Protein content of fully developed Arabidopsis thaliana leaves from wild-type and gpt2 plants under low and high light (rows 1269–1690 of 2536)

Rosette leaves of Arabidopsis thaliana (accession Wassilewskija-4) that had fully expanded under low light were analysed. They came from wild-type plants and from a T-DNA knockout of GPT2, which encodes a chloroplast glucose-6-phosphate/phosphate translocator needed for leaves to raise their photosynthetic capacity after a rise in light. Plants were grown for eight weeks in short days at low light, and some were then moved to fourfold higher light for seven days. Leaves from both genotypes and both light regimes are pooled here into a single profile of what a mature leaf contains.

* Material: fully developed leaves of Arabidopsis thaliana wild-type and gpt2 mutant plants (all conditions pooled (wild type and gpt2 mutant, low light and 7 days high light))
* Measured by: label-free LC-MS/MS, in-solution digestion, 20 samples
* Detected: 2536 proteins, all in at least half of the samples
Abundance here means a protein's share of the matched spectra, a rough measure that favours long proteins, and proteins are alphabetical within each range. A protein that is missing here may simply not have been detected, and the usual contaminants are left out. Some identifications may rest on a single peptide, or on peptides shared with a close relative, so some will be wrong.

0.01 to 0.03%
L-ascorbate oxidase (AAO); Acylamino-acid-releasing enzyme (AARE); ABC transporter E family member 2 (ABCE2); ABC transporter F family member 1 (ABCF1); Calcium-transporting ATPase 4, plasma membrane-type (ACA4); ATP-citrate synthase alpha chain protein 1 (ACLA-1); Acyl-coenzyme A oxidase 4, peroxisomal (ACX4); Actin-depolymerizing factor 3 (ADF3).
Alpha-galactosidase 1 (AGAL1); Probable ADP-ribosylation factor GTPase-activating protein AGD9 (AGD9); ATPase 3, plasma membrane-type (AHA3); AIG2-like protein B (AIG2LB); Ankyrin repeat domain-containing protein 2B (AKR2B); Inner membrane protein ALBINO3, chloroplastic (ALB3); Aminoaldehyde dehydrogenase ALDH10A9, peroxisomal (ALDH10A9); AP-2 complex subunit alpha-1 (ALPHA-ADR).
Amidase 1 (AMI1); Allene oxide cyclase 4, chloroplastic (AOC4); Peptide chain release factor APG3, chloroplastic (APG3); Adenine phosphoribosyltransferase 1, chloroplastic (APT1); Membrane metalloprotease ARASP, chloroplastic (ARASP); Protein ACCUMULATION AND REPLICATION OF CHLOROPLASTS 3, chloroplastic (ARC3); Acireductone dioxygenase 3 (ARD3); Amidophosphoribosyltransferase 2, chloroplastic (ASE2).
Polyketide cyclase/dehydrase and lipid transport superfamily protein (At1g02475); extracellular dermal glycoprotein, putative / EDGP, putative (AT1G03220.1); extracellular dermal glycoprotein, putative / EDGP, putative (AT1G03230.1); acid phosphatase class B family protein (At1g04040); EIF2 GAMMA (eukaryotic translation initiation factor 2 gamma subunit) (At1g04170); ACD32.1 (ALPHA-CRYSTALLIN DOMAIN 31.2) (AT1G06460.1); Thioredoxin-like 4, chloroplastic (At1g07700); Pyridoxal phosphate homeostasis protein (At1g11930).
transaldolase (At1g12230); S1 RNA-binding domain-containing protein (At1g12800); NADH dehydrogenase [ubiquinone] iron-sulfur protein 8-B, mitochondrial (At1g16700/At1g79010); AT1G16850.1; At1g21080/T22I11_9 (At1g21080); Probable protein phosphatase 2C 9 (At1g22280); armadillo/beta-catenin repeat family protein (At1g23180); peptidyl-prolyl cis-trans isomerase PPIC-type family protein (At1g26550).
Probable methyltransferase PMT2 (At1g26850); glycine-rich protein (At1g27090); similar to unnamed protein product (At1g29700); similar to unknown protein (At1g32160); Uncharacterized protein At1g32220, chloroplastic (At1g32220); similar to unknown (At1g33810); Putative DNA-binding protein At1g48610 (At1g48610); prolyl oligopeptidase family protein (At1g50380).
binding / catalytic (At1g50450); leucine-rich repeat protein kinase, putative (AT1G51805.1); unknown protein (At1g55160); NOP56 (ARABIDOPSIS HOMOLOG OF NUCLEOLAR PROTEIN NOP56) (At1g56110); Probable nucleoredoxin 1 (At1g60420); Beta-ketoacyl-[acyl-carrier-protein] synthase III, chloroplastic (At1g62640); Transmembrane protein, putative (DUF2358) (At1g65230); Small ribosomal subunit protein cS23z (At1g68590).
AT1G70770.1; Domain of unknown function (DUF543) (At1g72170); Phenylalanine--tRNA ligase beta subunit, cytoplasmic (At1g72550); nucleic acid binding (At1g76010); prolyl oligopeptidase (AT1G76140); (thale cress) hypothetical protein (At1g78150); binding (AT1G78915); DNAJ heat shock protein, putative (AT1G80030).
NADH dehydrogenase [ubiquinone] 1 beta subcomplex subunit 7 (At2g02050); similar to expressed protein (At2g03420); cellular repressor of E1A-stimulated genes (CREG) family (AT2G04690); SWIB complex BAF60b domain-containing protein (At2g14880); Elongation factor 1-delta 2 (At2g18110); YCF37 (Arabidopsis homolog of Synechocystis YCF37) (AT2G23670.1); Probable transcriptional regulatory protein At2g25830 (At2g25830); KH domain-containing protein (At2g25970).
Uncharacterized protein At2g27730, mitochondrial (At2g27730); Probable protein phosphatase 2C 26 (At2g30170); Histone H1.2 (At2g30620); Probable fructokinase-1 (At2g31390); AT2G32090.1; NADH dehydrogenase [ubiquinone] 1 alpha subcomplex subunit 13-B (At2g33220); Haloacid dehalogenase-like hydrolase domain-containing protein At2g33255 (At2g33255); AT2G37970.1.
binding / catalytic (At2g39080); Eukaryotic translation initiation factor 2 subunit alpha homolog (At2g40290); appr-1-p processing enzyme family protein (At2g40600); Uncharacterized methyltransferase At2g41040, chloroplastic (At2g41040); similar to glycine-rich protein (At2g43630); 6,7-dimethyl-8-ribityllumazine synthase, chloroplastic (At2g44050); calcium-binding EF hand family protein (At2g44310); Ribosomal RNA small subunit methyltransferase G (At2g45990).
Probable NADH dehydrogenase [ubiquinone] 1 alpha subcomplex subunit 12 (At3g03100); Rubisco methyltransferase family protein (At3g07670); amine oxidase family protein (At3g09580); UspA domain-containing protein (At3g11930); NADH dehydrogenase [ubiquinone] 1 alpha subcomplex subunit 6 (At3g12260); Nascent polypeptide-associated complex subunit alpha-like protein 1 (At3g12390); oxidoreductase, zinc-binding dehydrogenase family protein (At3g15090); Transducin family protein / WD-40 repeat family protein (At3g18860).
oxidoreductase, 2OG-Fe(II) oxygenase family protein (AT3G19010); Alpha-mannosidase At3g26720 (At3g26720); MD-2-related lipid recognition domain-containing protein / ML domain-containing protein (AT3G44100.1); protein tyrosine phosphatases (At3g44620); Enoyl-[acyl-carrier-protein] reductase, mitochondrial (At3g45770); AT3G46430.1; senescence-associated protein, putative (At3g48140); transferase family protein (AT3G48720.1).
similar to unnamed protein product (At3g51510); chloroplast lumen common family protein (At3g53560); glycoside hydrolase family 2 protein (AT3G54440); oxidoreductase, zinc-binding dehydrogenase family protein (At3g56460); tRNA-binding region domain-containing protein (At3g59980); Protein-ribulosamine 3-kinase, chloroplastic (At3g61080); ATMRK1 (Arabidopsis thaliana MLK/Raf-related protein kinase 1) (At3g63260); ATOZI1 (ARABIDOPSIS THALIANA OZONE-INDUCED PROTEIN 1) (AT4G00860.1).
NADH dehydrogenase [ubiquinone] flavoprotein 2, mitochondrial (At4g02580); catalytic (AT4G03200); Putative 3'(2'),5'-bisphosphate nucleotidase, mitochondrial (At4g05090); Nascent polypeptide-associated complex subunit alpha-like protein 4 (At4g10480); Translation initiation factor IF-1, chloroplastic (At4g11175); 3-hydroxyisobutyryl-CoA hydrolase-like protein 3, mitochondrial (At4g13360); Uncharacterized protein At4g14100 (At4g14100); Large ribosomal subunit protein bL19cz (At4g17560).
RNA recognition motif (RRM)-containing protein (AT4G17720.1); Berberine bridge enzyme-like 19 (At4g20830); oxidoreductase, zinc-binding dehydrogenase family protein (At4g21580); SKS4 (SKU5 Similar 4) (AT4G22010.1); phosphorylase family protein (At4g24350); Dihydrolipoyllysine-residue succinyltransferase component of 2-oxoglutarate dehydrogenase complex 2, mitochondrial (At4g26910); methyltransferase (At4g29590); ribitol kinase, putative (At4g30310).
Nucleoid-associated protein At4g30620, chloroplastic (At4g30620); Coatomer subunit beta-1 (At4g31480); phospholipase C (At4g36945); similar to unnamed protein product (AT4G38225); AT4g39150/T22F8_50 (At4g39150); DNAJ heat shock family protein (AT4G39960.1); F-box protein At5g03100 (At5g03100); Translation factor GUF1 homolog, chloroplastic (At5g08650).
BIIDXI-like protein At5g11420 (At5g11420); catalytic (At5g11560); Classical AGP protein (At5g11680); NADH dehydrogenase [ubiquinone] iron-sulfur protein 7, mitochondrial (At5g11770); catalytic (At5g12950); GEM-like protein 5 (At5g13200); Uncharacterized protein At5g13720 (At5g13720); 3-oxo-5-alpha-steroid 4-dehydrogenase family protein / steroid 5-alpha-reductase family protein (At5g16010).
unknown protein (AT5G16660.1); Uncharacterized GPI-anchored protein At5g19240 (At5g19240); Protein of unknown function, DUF538 (At5g19860); similar to RER1 (RETICULATA-RELATED 1) (At5g24690); eIF4-gamma/eIF5/eIF2-epsilon domain-containing protein (At5g36230); Glucan endo-1,3-beta-glucosidase 10 (At5g42100); B-cell receptor-associated 31-like (At5g42570); similar to unnamed protein product (At5g42765).
molybdenum cofactor sulfurase family protein (At5g44720); Large ribosomal subunit protein bL19cy (At5g47190); NADH dehydrogenase [ubiquinone] 1 alpha subcomplex subunit 2 (At5g47890); Domain of unknown function (DUF1995) (At5g48790); Thylakoid lumenal 15.0 kDa protein 2, chloroplastic (At5g52970); aldose 1-epimerase family protein (At5g57330); cinnamoyl-CoA reductase family (At5g58490); aspartyl aminopeptidase, putative (AT5G60160.1).
invertase/pectin methylesterase inhibitor family protein / DC 1.2 homolog (FL5-2I22) (AT5G62350.1); similar to antioxidant/ oxidoreductase (At5g65840); similar to unnamed protein product (At5g66090); similar to tm-1^GCR26 protein (At5g66420); Maf-like protein (At5g66550); Thioredoxin X, chloroplastic (ATHX); Probable pterin-4-alpha-carbinolamine dehydratase, chloroplastic (ATP1); ATP synthase subunit a, chloroplastic (atpI).
Methionine aminotransferase BCAT4 (BCAT4); Beta-adaptin-like protein B (BETAB-AD); DExH-box ATP-dependent RNA helicase DExH12 (BRR2A); Protein BUNDLE SHEATH DEFECTIVE 2, chloroplastic (BSD2); Signal recognition particle 43 kDa protein, chloroplastic (CAO); Catalase-1 (CAT1); NADH-cytochrome b5 reductase-like protein (CBR2); Protein COFACTOR ASSEMBLY OF COMPLEX C SUBUNIT B CCB1, chloroplastic (CCB1).
Cinnamoyl-CoA reductase 1 (CCR1); T-complex protein 1 subunit epsilon (CCT5); Chlorophyll synthase, chloroplastic (CHLG); Protein CHUP1, chloroplastic (CHUP1); Protein CHLOROPLAST J-LIKE DOMAIN 1, chloroplastic (CJD1); Calcium-dependent lipid-binding protein (CLB); Calmodulin-like protein 10 (CML10); Cytochrome c oxidase subunit 2 (COX2).
Cytochrome c oxidase subunit 6a, mitochondrial (COX6A); Cytochrome c oxidase subunit 6b-1 (COX6B-1); 29 kDa ribonucleoprotein, chloroplastic (CP29A); Cell division protein FtsY homolog, chloroplastic (CPFTSY); Chaperonin 60 subunit beta 4, chloroplastic (CPN60B4); Protein CHLORORESPIRATORY REDUCTION 6, chloroplastic (CRR6); Cysteine-rich repeat secretory protein 55 (CRRSP55); Carboxyl-terminal-processing peptidase 2, chloroplastic (CTPA2).
Cyclase-like protein 1 (CYCLASE1); Cyanate hydratase (CYN); Cytochrome c-1 (CYTC-1); 4-hydroxy-tetrahydrodipicolinate reductase 1, chloroplastic (DAPB1); Diaminopimelate epimerase, chloroplastic (DAPF); Protein DNA-DAMAGE INDUCIBLE 1 (DDI1); Glutathione S-transferase DHAR2 (DHAR2); Protein DJ-1 homolog A (DJ1A).
DJ-1 protein homolog F (DJ1F); D-lactate dehydrogenase [cytochrome], mitochondrial (DLD); Dormancy-associated protein homolog 1 (DRMH1); Phragmoplastin DRP1E (DRP1E); Calcium-transporting ATPase 1, endoplasmic reticulum-type (ECA1); Probable zinc metalloprotease EGY1, chloroplastic (EGY1); Probable zinc metalloprotease EGY2, chloroplastic (EGY2); Eukaryotic initiation factor 4A-III homolog (EIF4A3).
Eukaryotic translation initiation factor 4G (EIF4G); Leucine--tRNA ligase, chloroplastic/mitochondrial (EMB2369); Threonine--tRNA ligase, chloroplastic/mitochondrial 2 (EMB2761); Tyrosine--tRNA ligase, chloroplastic/mitochondrial (EMB2768); Dihydrolipoyllysine-residue acetyltransferase component 5 of pyruvate dehydrogenase complex, chloroplastic (EMB3003); Eukaryotic peptide chain release factor subunit 1-2 (ERF1-2/ERF1-1); Expansin-A11 (EXPA11); Oxaloacetate tautomerase FAHD1, mitochondrial (FAHD1).
Ferrochelatase-2, chloroplastic (FC2); Receptor-like protein kinase FERONIA (FER); Flavin mononucleotide hydrolase 1, chloroplatic (FHY1); rRNA 2'-O-methyltransferase fibrillarin 1 (FIB1); GEM-like protein 1 (FIP1); Peptidyl-prolyl cis-trans isomerase FKBP20-2, chloroplastic (FKBP20-2); Peptidyl-prolyl cis-trans isomerase FKBP62 (FKBP62); Fasciclin-like arabinogalactan protein 7 (FLA7).
Clustered mitochondria protein (FMT); ATP-dependent zinc metalloprotease FTSH 11, chloroplastic/mitochondrial (FTSH11); Glucose-6-phosphate 1-dehydrogenase 1, chloroplastic (G6PD1); Glucose-6-phosphate 1-dehydrogenase 5, cytoplasmic (G6PD5); Gamma carbonic anhydrase 3, mitochondrial (GAMMACA3); Gibberellin-regulated protein 1 (GASA1); Glutamyl-tRNA(Gln) amidotransferase subunit B, chloroplastic/mitochondrial (GATB); Heterodimeric geranylgeranyl pyrophosphate synthase small subunit, chloroplastic (GGR).
L-galactono-1,4-lactone dehydrogenase, mitochondrial (GLDH); Glutamine synthetase cytosolic isozyme 1-1 (GLN1-1); Glycerol kinase (GLPK); Monothiol glutaredoxin-S17 (GRXS17); Glutathione S-transferase F12 (GSTF12); Glutathione S-transferase F7 (GSTF7); Glutathione S-transferase L2, chloroplastic (GSTL2); Glutathione S-transferase U13 (GSTU13).
Glutathione S-transferase U27 (GSTU27); Zinc finger BED domain-containing protein DAYSLEEPER (HAT); Thioredoxin-like protein HCF164, chloroplastic (HCF164); Beta-hexosaminidase 1 (HEXO1); Heme oxygenase 1, chloroplastic (HO1); Chloroplastic import inner membrane translocase subunit HP30-2 (HP30-2); Leucine-rich repeat receptor protein kinase HPCA1 (HPCA1); Homoserine kinase (HSK).
Heat shock 70 kDa protein 17 (HSP70-17); Heat shock protein 90-6, mitochondrial (HSP90-6); Hexokinase-2 (HXK2); Translation initiation factor IF3-2, chloroplastic (IF3-2); Translation initiation factor IF3-4, chloroplastic (IF3-4); IAA-amino acid hydrolase ILR1-like 4 (ILL4); Alkaline/neutral invertase E, chloroplastic (INVE); 2-isopropylmalate synthase 1, chloroplastic (IPMS1).
Probable voltage-gated potassium channel subunit beta (KAB1); K(+) efflux antiporter 2, chloroplastic (KEA2); Stress-induced protein KIN1 (KIN1); Importin subunit beta-1 (KPNB1); L-type lectin-domain containing receptor kinase IV.1 (LECRK41); L-galactose dehydrogenase (LGALDH); Photosystem I chlorophyll a/b-binding protein 6, chloroplastic (LHCA6); Octanoyltransferase LIP2, mitochondrial (LIP2).
Protein LOW PSII ACCUMULATION 1, chloroplastic (LPA1); Protein LPA2 (LPA2); Dihydrolipoyllysine-residue acetyltransferase component 1 of pyruvate dehydrogenase complex, mitochondrial (LTA3); Methyl-CpG-binding domain-containing protein 10 (MBD10); Monodehydroascorbate reductase 3 (MDAR3); Methylesterase 2 (MES2); Maltose excess protein 1, chloroplastic (MEX1); Peroxisomal fatty acid beta-oxidation multifunctional protein MFP2 (MFP2).
MD-2-related lipid-recognition protein 3 (ML3); Membrane steroid-binding protein 2 (MSBP2); GDP-mannose 4,6 dehydratase 2 (MUR1); Adenine DNA glycosylase (MYH); NADH dehydrogenase [ubiquinone] iron-sulfur protein 3 (NAD9); Acetylglutamate kinase, chloroplastic (NAGK); Protein NCA1 (NCA1); Internal alternative NAD(P)H-ubiquinone oxidoreductase A1, mitochondrial (NDA1).
NAD(P)H-quinone oxidoreductase subunit T, chloroplastic (ndhT); Protein NRT1/ PTR FAMILY 2.10 (NPF2.10); Nuclear transport factor 2B (NTF2B); Outer envelope pore protein 16-3, chloroplastic/mitochondrial (OEP163); Outer envelope protein 64, chloroplastic (OEP64); Light-harvesting complex-like protein OHP1, chloroplastic (OHP1); Oligopeptide transporter 3 (OPT3); Tryptophan--tRNA ligase, chloroplastic/mitochondrial (OVA4).
5-oxoprolinase 1 (OXP1); Proteasome subunit alpha type-6-A (PAA1); Proteasome subunit alpha type-7-A (PAD1); Pheophorbide a oxygenase, chloroplastic (PAO); Probable plastid-lipid-associated protein 9, chloroplastic (PAP9); Bifunctional aspartate aminotransferase and glutamate/aspartate-prephenate aminotransferase (PAT); Patellin-3 (PATL3); Cysteine-rich and transmembrane domain-containing protein PCC1 (PCC1/CYSTM8).
Phosphoenolpyruvate carboxykinase (ATP) 1 (PCK1); Pyruvate decarboxylase 2 (PDC2); Protein disulfide isomerase-like 1-3 (PDIL1-3); Peroxisomal membrane protein 11D (PEX11D); Peroxisomal membrane protein PEX14 (PEX14); ATP-dependent 6-phosphofructokinase 1 (PFK1); D-3-phosphoglycerate dehydrogenase 3, chloroplastic (PGDH3); 6-phosphogluconolactonase 3, chloroplastic (PGL3).
PGR5-like protein 1B, chloroplastic (PGRL1B); Peptidyl-prolyl cis-trans isomerase Pin1 (PIN1); Aquaporin PIP1-1 (PIP1-1); Aquaporin PIP2-2 (PIP2-2); Probable aquaporin PIP2-6 (PIP2-6); Pyridoxal kinase (PK); Phosphoinositide phospholipase C 2 (PLC2); Phospholipase D delta (PLDDELTA).
Chloroplast processing peptidase (PLSP1); Pectinesterase/pectinesterase inhibitor 18 (PME18); Photosynthetic NDH subunit of subcomplex B 4, chloroplastic (PNSB4); Soluble inorganic pyrophosphatase 1 (PPA1); PsbP domain-containing protein 2, chloroplastic (PPD2); PsbP domain-containing protein 3, chloroplastic (PPD3); Protoporphyrinogen oxidase 2, chloroplastic/mitochondrial (PPOX2); Photosystem I assembly factor PSA3, chloroplastic (PSA3).
Photosystem II reaction center PSB28 protein, chloroplastic (PSB28); Protochlorophyllide-dependent translocon component 52, chloroplastic (PTC52); Phosphatidylinositol 3,4,5-trisphosphate 3-phosphatase and protein-tyrosine-phosphatase PTEN2A (PTEN2A); Phosphoribosylformylglycinamidine cyclo-ligase, chloroplastic (PUR5); Phosphoribosylaminoimidazole-succinocarboxamide synthase, chloroplastic (PUR7); Probable peroxygenase 3 (PXG3); Tetratricopeptide repeat domain-containing protein PYG7, chloroplastic (PYG7); Riboflavin biosynthesis protein PYRD, chloroplastic (PYRD).
Cytochrome b-c1 complex subunit 6-1, mitochondrial (QCR6-1); Cytochrome b-c1 complex subunit 9, mitochondrial (QCR9); Nicotinate-nucleotide pyrophosphorylase [carboxylating], chloroplastic (QPT); Ras-related protein RABA1a (RABA1A); Ras-related protein RABA1c (RABA1C); Ras-related protein RABA2a (RABA2A); Ras-related protein RABB1b (RABB1B); Ras-related protein RABD2c (RABD2C/RABD2B).
Ras-related protein RABG3c (RABG3C); Ras-related protein RABH1b (RABH1B); Small ribosomal subunit protein RACK1y (RACK1B); Ubiquitin receptor RAD23c (RAD23C); Ran-binding protein 1 homolog b (RANBP1B); RGG repeats nuclear RNA binding protein A (RGGA); DEAD-box ATP-dependent RNA helicase 37 (RH37); Ribonuclease J (RNJ).
Large ribosomal subunit protein uL1y (RPL10AB); Large ribosomal subunit protein uL13z (RPL13AA); Large ribosomal subunit protein eL22y (RPL22C); Large ribosomal subunit protein uL23cz/uL23cy (rpl23-A); Large ribosomal subunit protein eL32z (RPL32A/RPL32B); Large ribosomal subunit protein uL29z (RPL35A); Large ribosomal subunit protein eL33y (RPL35AC); Large ribosomal subunit protein eL36y (RPL36B).
Large ribosomal subunit protein eL37z (RPL37A/RPL37C); Large ribosomal subunit protein eL38z/eL38y (RPL38A); 26S proteasome non-ATPase regulatory subunit 4 homolog (RPN10); 26S proteasome non-ATPase regulatory subunit 8 homolog A (RPN12A); 26S proteasome non-ATPase regulatory subunit 11 homolog (RPN6); 26S proteasome non-ATPase regulatory subunit 7 homolog A (RPN8A); Probable disease resistance RPP8-like protein 4 (RPP8L4); Small ribosomal subunit protein uS10c (RPS10).
Small ribosomal subunit protein eS10y (RPS10B); Small ribosomal subunit protein uS12cz/uS12cy (rps12-A); Small ribosomal subunit protein eS12y (RPS12C); Small ribosomal subunit protein uS15y (RPS13B); Small ribosomal subunit protein eS26z (RPS26B/RPS26A/RPS26C); Small ribosomal subunit protein bTHXc (RPS31); Small ribosomal subunit protein uS3x (RPS3C); Small ribosomal subunit protein bS6c (RPS6).
Small ribosomal subunit protein eS6y (RPS6B); 26S proteasome regulatory subunit S10B homolog B (RPT4B); Subtilisin-like protease SBT1.6 (SBT1.6); Subtilisin-like protease SBT1.8 (SBT1.8); Serine carboxypeptidase-like 26 (SCPL26); Serine carboxypeptidase-like 34 (SCPL34); Serine carboxypeptidase-like 49 (SCPL49); Short-chain dehydrogenase/reductase SDRA (SDRA).
Protein transport protein SEC13 homolog A (SEC13A); Protein transport protein SEC23 F (SEC23F); Protein transport protein SEC24 A (SEC24A); SKP1-like protein 1A (SKP1A); SEC1 family transport protein SLY1 (SLY1); Structural maintenance of chromosomes protein 4 (SMC4); Small nuclear ribonucleoprotein SmD3b (SMD3B); Spermidine synthase 2 (SPDSYN2).
Stromal processing peptidase, chloroplastic (SPP); Sucrose-phosphate synthase 4 (SPS4); Serine/threonine-protein kinase STN7, chloroplastic (STN7); Serine/threonine-protein kinase STN8, chloroplastic (STN8); Rhodanese-like domain-containing protein 11, chloroplastic (STR11); Thiosulfate sulfurtransferase 16, chloroplastic (STR16); Small ubiquitin-related modifier 1 (SUMO1); Asparagine--tRNA ligase, cytoplasmic 1 (SYNC1).
Syntaxin-121 (SYP121); Syntaxin-132 (SYP132); Tyrosine aminotransferase (TAT); Sec-independent protein translocase protein TATB, chloroplastic (TATB); Protein TIC 22, chloroplastic (TIC22); Eukaryotic translation initiation factor 3 subunit C (TIF3C1); Eukaryotic translation initiation factor 3 subunit D (TIF3D1); Eukaryotic translation initiation factor 3 subunit E (TIF3E1).
Aquaporin TIP1-2 (TIP1-2); Translocase of chloroplast 33, chloroplastic (TOC33); Tobamovirus multiplication protein 2A (TOM2A); Tetraspanin-18 (TOM2AH2); Mitochondrial import receptor subunit TOM40-1 (TOM40-1); Two pore calcium channel protein 1 (TPC1); Transportin-1 (TRN1); Ubiquitin-conjugating enzyme E2 35 (UBC35).
Ubiquitin carboxyl-terminal hydrolase 6 (UBP6); Ubiquitin-conjugating enzyme E2 variant 1D (UEV1D); UDP-glucose 6-dehydrogenase 3 (UGD3); Bifunctional UDP-glucose 4-epimerase and UDP-xylose 4-epimerase 1 (UGE1); UDP-glucose:glycoprotein glucosyltransferase (UGGT); UDP-glycosyltransferase 74B1 (UGT74B1); UDP-glycosyltransferase 84A3 (UGT84A3); Vesicle-associated membrane protein 722 (VAMP722/VAMP727/VAMP714).
Mitochondrial outer membrane protein porin 4 (VDAC4); Xylulose kinase 2 (XK2); Ycf3-interacting protein 1, chloroplastic (Y3IP1); Protein YCF54, chloroplastic (YCF54); Receptor protein kinase-like protein ZAR1 (ZAR1); Zeta-carotene desaturase, chloroplastic/chromoplastic (ZDS1).